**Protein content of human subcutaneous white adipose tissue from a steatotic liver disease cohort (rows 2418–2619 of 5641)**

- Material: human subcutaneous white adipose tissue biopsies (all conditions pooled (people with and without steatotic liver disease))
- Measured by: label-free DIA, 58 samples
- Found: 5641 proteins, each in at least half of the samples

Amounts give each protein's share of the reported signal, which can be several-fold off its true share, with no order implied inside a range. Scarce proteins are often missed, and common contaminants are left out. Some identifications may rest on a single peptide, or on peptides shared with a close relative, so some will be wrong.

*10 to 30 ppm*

| gene name | accession |
| --- | --- |
| ABCA8 | O94911 |
| ABI2 | Q9NYB9 |
| ACAD9 | Q9H845 |
| ACP2 | P11117 |
| ACSF2 | Q96CM8 |
| ADA | P00813 |
| ADAR | P55265 |
| ADSS2 | P30520 |
| AFDN | P55196 |
| AFG3L2 | Q9Y4W6 |
| AHNAK2 | Q8IVF2 |
| ALPL | P05186 |
| AP3S1 | Q92572 |
| API5 | Q9BZZ5 |
| ARMT1 | Q9H993 |
| ASPA | P45381 |
| ATAD1 | Q8NBU5 |
| ATG3 | Q9NT62 |
| ATP6V1H | Q9UI12 |
| BCHE | P06276 |
| BTN3A3 | O00478 |
| C11orf54 | Q9H0W9 |
| C7 | P10643 |
| CAMK1 | Q14012 |
| CASP1 | P29466 |
| CCAR2 | Q8N163 |
| CCDC6 | Q16204 |
| CCDC93 | Q567U6 |
| CDC42EP2 | O14613 |
| CISD1 | Q9NZ45 |
| CLMP | Q9H6B4 |
| CNPY3 | Q9BT09 |
| CNPY4 | Q8N129 |
| CNTFR | P26992 |
| COASY | Q13057 |
| COPS7A | Q9UBW8 |
| COQ7 | Q99807 |
| CORO7 | P57737 |
| CREG1 | O75629 |
| CRTAP | O75718 |
| CTSA | P10619 |
| CTSH | P09668 |
| CYBB | P04839 |
| DCAKD | Q8WVC6 |
| DFFA | O00273 |
| DIABLO | Q9NR28 |
| DLG1 | Q12959 |
| DMAC2L | Q99766 |
| DNAJB4 | Q9UDY4 |
| DNAJC3 | Q13217 |
| DNASE2 | O00115 |
| DUSP23 | Q9BVJ7 |
| EIF3B | P55884 |
| ENAH | Q8N8S7 |
| ENPP1 | P22413 |
| EPHX2 | P34913 |
| ERO1A | Q96HE7 |
| EXOC3 | O60645 |
| EXOC7 | Q9UPT5 |
| FAM136A | Q96C01 |
| FAM98B | Q52LJ0 |
| FECH | P22830 |
| FKBP8 | Q14318 |
| FMNL2 | Q96PY5 |
| FN3K | Q9H479 |
| FUBP3 | Q96I24 |
| GATD1 | Q8NB37 |
| GIT1 | Q9Y2X7 |
| GMPR | P36959 |
| GRSF1 | Q12849 |
| HDHD2 | Q9H0R4 |
| HSPA13 | P48723 |
| HTRA1 | Q92743 |
| IARS1 | P41252 |
| IGKV6-21 | A0A0C4DH24 |
| IKBIP | Q70UQ0 |
| ITPR3 | Q14573 |
| JUP | P14923 |
| KLC4 | Q9NSK0 |
| LAMA2 | P24043 |
| LDAH | Q9H6V9 |
| LEP | P41159 |
| LSM2 | Q9Y333 |
| LTBP2 | Q14767 |
| MACROH2A2 | Q9P0M6 |
| MAP1S | Q66K74 |
| MAP2K7 | O14733 |
| MAST4 | O15021 |
| MCCC2 | Q9HCC0 |
| MIF4GD | A9UHW6 |
| MLEC | Q14165 |
| MMAB | Q96EY8 |
| MMUT | P22033 |
| MRPL46 | Q9H2W6 |
| MTRES1 | Q9P0P8 |
| MYCBP | Q99417 |
| MYO1D | O94832 |
| MYO5C | Q9NQX4 |
| NAA10 | P41227 |
| NCKAP1 | Q9Y2A7 |
| NCLN | Q969V3 |
| NDUFB5 | O43674 |
| NDUFS2 | O75306 |
| NEK9 | Q8TD19 |
| NFIA | Q12857 |
| NHLRC3 | Q5JS37 |
| NIBAN1 | Q9BZQ8 |
| NIPSNAP3B | Q9BS92 |
| NMT1 | P30419 |
| NSDHL | Q15738 |
| NUDT4 | Q9NZJ9 |
| OSBPL1A | Q9BXW6 |
| OXR1 | Q8N573 |
| P3H1 | Q32P28 |
| PAIP1 | Q9H074 |
| PALS2 | Q9NZW5 |
| PAWR | Q96IZ0 |
| PCDH1 | Q08174 |
| PDE12 | Q6L8Q7 |
| PDE3B | Q13370 |
| PDLIM4 | P50479 |
| PHLDA3 | Q9Y5J5 |
| PLIN2 | Q99541 |
| PNPLA2 | Q96AD5 |
| PPP1R11 | O60927 |
| PRMT1 | Q99873 |
| PSAT1 | Q9Y617 |
| PTGES2 | Q9H7Z7 |
| PTPRF | P10586 |
| PTPRS | Q13332 |
| RAD50 | Q92878 |
| RARRES2 | Q99969 |
| RARS1 | P54136 |
| RBBP4 | Q09028 |
| RBFOX2 | O43251 |
| RBX1 | P62877 |
| RCC2 | Q9P258 |
| RDH13 | Q8NBN7 |
| RENBP | P51606 |
| RETREG3 | Q86VR2 |
| RHCE/RHD | P18577 |
| RIC8A | Q9NPQ8 |
| RNASET2 | O00584 |
| RPA3 | P35244 |
| RPIA | P49247 |
| RSL1D1 | O76021 |
| RTCA | O00442 |
| RUFY1 | Q96T51 |
| SCAMP2 | O15127 |
| SDHC | Q99643 |
| SEC23A | Q15436 |
| SELL | P14151 |
| SEPTIN6 | Q14141 |
| SETD7 | Q8WTS6 |
| SF3A1 | Q15459 |
| SF3A3 | Q12874 |
| SGSH | P51688 |
| SGTA | O43765 |
| SHTN1 | A0MZ66 |
| SKP1 | P63208 |
| SMARCA1 | P28370 |
| SMC1A | Q14683 |
| SMIM20 | Q8N5G0 |
| SNF8 | Q96H20 |
| SNX15 | Q9NRS6 |
| SPRYD4 | Q8WW59 |
| SRP72 | O76094 |
| STAM2 | O75886 |
| STAU1 | O95793 |
| STRN3 | Q13033 |
| TANC1 | Q9C0D5 |
| TAOK1 | Q7L7X3 |
| TBC1D2 | Q9BYX2 |
| TCOF1 | Q13428 |
| TDRD3 | Q9H7E2 |
| TIGAR | Q9NQ88 |
| TIMM44 | O43615 |
| TM7SF2 | O76062 |
| TMED5 | Q9Y3A6 |
| TMED7 | Q9Y3B3 |
| TMED8 | Q6PL24 |
| TMEM94 | Q12767 |
| TMX2 | Q9Y320 |
| TOMM40 | O96008 |
| TPP2 | P29144 |
| TRAPPC2L | Q9UL33 |
| TRAPPC8 | Q9Y2L5 |
| TRIM23 | P36406 |
| TRIOBP | Q9H2D6 |
| TSC22D4 | Q9Y3Q8 |
| TTC38 | Q5R3I4 |
| UACA | Q9BZF9 |
| UAP1 | Q16222 |
| VLDLR | P98155 |
| VPS45 | Q9NRW7 |
| WAS | P42768 |
| WASHC2A | Q641Q2 |
| WASL | O00401 |
| WIZ | O95785 |
| XIRP2 | A4UGR9 |
| ZNRD2 | O60232 |
| ZSWIM8 | A7E2V4 |